Atg8a – Autophagy-related 8a, isoform A in Drosophila melanogaster [Q9W2S2]

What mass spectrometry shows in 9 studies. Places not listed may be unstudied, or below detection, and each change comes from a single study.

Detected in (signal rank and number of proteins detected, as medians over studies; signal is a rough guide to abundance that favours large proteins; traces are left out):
* head  rank 1700 of 5300 (3 studies, 560 to 3600)
* larva  rank 1700 of 5000 (1 study)
* prepupa  rank 2500 of 6900 (1 study)
* S2R+ cells  rank 2500 of 4200 (1 study)

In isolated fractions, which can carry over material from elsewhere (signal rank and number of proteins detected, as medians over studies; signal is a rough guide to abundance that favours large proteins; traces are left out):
* L2-4 cells, soluble nuclear extract  rank 490 of 3800 (1 study)
* Kc167 cells, nucleus  rank 480 of 3600 (1 study)
* L2-4 cells, chromatin  rank 490 of 3400 (1 study)
* L2-4 cells, membranes  rank 780 of 3900 (1 study)
* L2-4 cells, cytoplasm  rank 770 of 3300 (1 study)

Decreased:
* P. entomophila infection (16 h) vs uninfected [dissected guts of adult male Drosophila melanogaster]: 1.8-fold (n=5)
* P. entomophila infection (16 h) vs uninfected [dissected guts of adult female Drosophila melanogaster]: 2.6-fold (n=5)

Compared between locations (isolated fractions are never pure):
* jump muscle vs flight muscle [Drosophila melanogaster]: 1.6-fold lower (n=2)